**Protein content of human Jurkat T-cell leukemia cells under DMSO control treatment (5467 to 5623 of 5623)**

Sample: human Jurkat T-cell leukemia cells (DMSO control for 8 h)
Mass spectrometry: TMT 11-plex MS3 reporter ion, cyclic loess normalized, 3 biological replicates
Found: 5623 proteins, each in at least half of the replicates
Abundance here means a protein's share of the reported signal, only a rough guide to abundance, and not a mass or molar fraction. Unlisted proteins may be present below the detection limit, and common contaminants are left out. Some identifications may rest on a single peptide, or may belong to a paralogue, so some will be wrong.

| rank | gene | abundance (ppm) | seen in |
| --- | --- | --- | --- |
| 5467 | ELOF1 | 0.46 | 3/3 |
| 5468 | TOP3B | 0.46 | 3/3 |
| 5469 | ING5 | 0.45 | 3/3 |
| 5470 | ASDURF | 0.45 | 3/3 |
| 5471 | ISCA1 | 0.45 | 3/3 |
| 5472 | PDE3B | 0.44 | 3/3 |
| 5473 | COX7A2L | 0.44 | 3/3 |
| 5474 | TREX1 | 0.44 | 3/3 |
| 5475 | CHST14 | 0.44 | 3/3 |
| 5476 | PDIA2 | 0.44 | 3/3 |
| 5477 | SLC25A13 | 0.44 | 3/3 |
| 5478 | EIF2AK3 | 0.43 | 3/3 |
| 5479 | CCP110 | 0.43 | 3/3 |
| 5480 | SURF1 | 0.43 | 3/3 |
| 5481 | PRR11 | 0.42 | 3/3 |
| 5482 | KIF1C | 0.42 | 3/3 |
| 5483 | ARSB | 0.42 | 3/3 |
| 5484 | CDYL/CDY1/CDY2A | 0.42 | 3/3 |
| 5485 | FBXO42 | 0.42 | 3/3 |
| 5486 | USP22 | 0.41 | 3/3 |
| 5487 | SEC22A | 0.41 | 3/3 |
| 5488 | TTPAL | 0.41 | 3/3 |
| 5489 | BOLA3 | 0.41 | 3/3 |
| 5490 | ZNF771 | 0.4 | 3/3 |
| 5491 | PSTPIP1 | 0.4 | 3/3 |
| 5492 | ZXDC | 0.39 | 3/3 |
| 5493 | BBS2 | 0.39 | 3/3 |
| 5494 | ANKRD49 | 0.39 | 3/3 |
| 5495 | AGTPBP1 | 0.39 | 3/3 |
| 5496 | MARCKS | 0.39 | 3/3 |
| 5497 | AGAP3 | 0.39 | 3/3 |
| 5498 | FAM8A1 | 0.39 | 3/3 |
| 5499 | ERCC8 | 0.39 | 3/3 |
| 5500 | SERINC5 | 0.38 | 3/3 |
| 5501 | MTSS2 | 0.38 | 3/3 |
| 5502 | KPNA6 | 0.38 | 3/3 |
| 5503 | SNX11 | 0.38 | 3/3 |
| 5504 | ZNF511 | 0.38 | 3/3 |
| 5505 | RNF6 | 0.38 | 3/3 |
| 5506 | ZBED1 | 0.38 | 3/3 |
| 5507 | HELB | 0.37 | 3/3 |
| 5508 | NUDT4B | 0.37 | 3/3 |
| 5509 | MON1A | 0.37 | 3/3 |
| 5510 | PAN3 | 0.37 | 3/3 |
| 5511 | GPD2 | 0.37 | 3/3 |
| 5512 | ZNF451 | 0.36 | 3/3 |
| 5513 | ZKSCAN8 | 0.36 | 3/3 |
| 5514 | PEX13 | 0.36 | 3/3 |
| 5515 | PLEK | 0.36 | 3/3 |
| 5516 | MTMR12 | 0.36 | 3/3 |
| 5517 | FBXW11 | 0.36 | 3/3 |
| 5518 | MVB12A | 0.36 | 3/3 |
| 5519 | PIK3CB | 0.35 | 3/3 |
| 5520 | FNDC3A | 0.35 | 3/3 |
| 5521 | KXD1 | 0.35 | 3/3 |
| 5522 | SP2 | 0.35 | 3/3 |
| 5523 | ZNF687 | 0.34 | 3/3 |
| 5524 | FN1 | 0.34 | 3/3 |
| 5525 | YBX2 | 0.33 | 3/3 |
| 5526 | PEDS1 | 0.33 | 3/3 |
| 5527 | CREB1 | 0.33 | 3/3 |
| 5528 | HDAC7 | 0.33 | 3/3 |
| 5529 | MMGT1 | 0.33 | 3/3 |
| 5530 | HILPDA | 0.33 | 3/3 |
| 5531 | SEL1L | 0.33 | 3/3 |
| 5532 | TTC14 | 0.32 | 3/3 |
| 5533 | RCCD1 | 0.31 | 3/3 |
| 5534 | MTNAP1 | 0.31 | 3/3 |
| 5535 | MICU2 | 0.31 | 3/3 |
| 5536 | BORCS6 | 0.31 | 3/3 |
| 5537 | SSU72 | 0.31 | 3/3 |
| 5538 | CREG1 | 0.31 | 3/3 |
| 5539 | KCTD9 | 0.3 | 3/3 |
| 5540 | MEF2D | 0.3 | 3/3 |
| 5541 | WWP2 | 0.3 | 3/3 |
| 5542 | BLTP3A | 0.29 | 3/3 |
| 5543 | TRPC4AP | 0.28 | 3/3 |
| 5544 | FAM20B | 0.28 | 3/3 |
| 5545 | CD79A | 0.28 | 3/3 |
| 5546 | B4GALT1 | 0.28 | 3/3 |
| 5547 | NUCB1 | 0.27 | 3/3 |
| 5548 | SFXN2 | 0.27 | 3/3 |
| 5549 | FOXJ3 | 0.27 | 3/3 |
| 5550 | TMEM11 | 0.27 | 3/3 |
| 5551 | ITPRID2 | 0.27 | 3/3 |
| 5552 | ACTBL2 | 0.27 | 3/3 |
| 5553 | LRRC28 | 0.27 | 3/3 |
| 5554 | HACD1 | 0.26 | 3/3 |
| 5555 | ZNF93/ZNF714/ZNF431/… | 0.26 | 3/3 |
| 5556 | TSPAN15 | 0.26 | 3/3 |
| 5557 | CEP350 | 0.25 | 3/3 |
| 5558 | PRRC2B | 0.24 | 3/3 |
| 5559 | CRAT | 0.24 | 3/3 |
| 5560 | MADD | 0.24 | 3/3 |
| 5561 | RFX7 | 0.24 | 3/3 |
| 5562 | DOP1B | 0.24 | 3/3 |
| 5563 | IAH1 | 0.24 | 3/3 |
| 5564 | ANKDD1A | 0.22 | 3/3 |
| 5565 | AGFG2 | 0.22 | 3/3 |
| 5566 | CSNK1E | 0.22 | 3/3 |
| 5567 | RBMS1/RBMS2 | 0.21 | 3/3 |
| 5568 | HLA-C | 0.2 | 3/3 |
| 5569 | SPNS3 | 0.2 | 3/3 |
| 5570 | CCM2 | 0.2 | 3/3 |
| 5571 | HMGXB4 | 0.19 | 3/3 |
| 5572 | OTUD4 | 0.19 | 3/3 |
| 5573 | FIZ1 | 0.18 | 3/3 |
| 5574 | PJA2 | 0.18 | 3/3 |
| 5575 | NOL4L | 0.17 | 3/3 |
| 5576 | PPP1R13L | 0.17 | 3/3 |
| 5577 | GKAP1 | 0.17 | 3/3 |
| 5578 | RNF166 | 0.17 | 3/3 |
| 5579 | RLIM | 0.17 | 3/3 |
| 5580 | PHC1 | 0.17 | 3/3 |
| 5581 | PVR | 0.16 | 3/3 |
| 5582 | HGSNAT | 0.16 | 3/3 |
| 5583 | KAT5 | 0.16 | 3/3 |
| 5584 | KBTBD4 | 0.16 | 3/3 |
| 5585 | CDC6 | 0.15 | 3/3 |
| 5586 | GHDC | 0.14 | 3/3 |
| 5587 | BTRC | 0.14 | 3/3 |
| 5588 | ATF6 | 0.14 | 3/3 |
| 5589 | LPCAT3 | 0.14 | 3/3 |
| 5590 | ZNF3 | 0.14 | 3/3 |
| 5591 | MAGI1 | 0.13 | 3/3 |
| 5592 | PGS1 | 0.13 | 3/3 |
| 5593 | CAMKK2 | 0.13 | 3/3 |
| 5594 | MARCHF7 | 0.13 | 3/3 |
| 5595 | CCDC9 | 0.12 | 3/3 |
| 5596 | TMEM258 | 0.12 | 3/3 |
| 5597 | KDM6A | 0.11 | 3/3 |
| 5598 | ATP1B1 | 0.11 | 3/3 |
| 5599 | GAS7 | 0.099 | 3/3 |
| 5600 | GORAB | 0.098 | 3/3 |
| 5601 | ADCK1 | 0.097 | 3/3 |
| 5602 | RNF41 | 0.096 | 3/3 |
| 5603 | CTU2 | 0.093 | 3/3 |
| 5604 | CCNDBP1 | 0.092 | 3/3 |
| 5605 | ANO8 | 0.09 | 3/3 |
| 5606 | JADE3 | 0.086 | 3/3 |
| 5607 | AP4M1 | 0.082 | 3/3 |
| 5608 | EMSY | 0.08 | 3/3 |
| 5609 | SNRNP48 | 0.079 | 3/3 |
| 5610 | FAM107B | 0.079 | 3/3 |
| 5611 | IFRD1 | 0.073 | 3/3 |
| 5612 | CEP44 | 0.072 | 3/3 |
| 5613 | FUT8 | 0.06 | 3/3 |
| 5614 | MFSD1 | 0.059 | 3/3 |
| 5615 | FLVCR1 | 0.056 | 3/3 |
| 5616 | PRR12 | 0.035 | 2/3 |
| 5617 | SCAND1 | 0.033 | 2/3 |
| 5618 | TCEAL4 | 0.03 | 2/3 |
| 5619 | DAAM1 | 0.03 | 3/3 |
| 5620 | SCYL3 | 0.029 | 2/3 |
| 5621 | MTHFR | 0.027 | 2/3 |
| 5622 | USP15 | 0.027 | 2/3 |
| 5623 | RDH13 | 0.026 | 2/3 |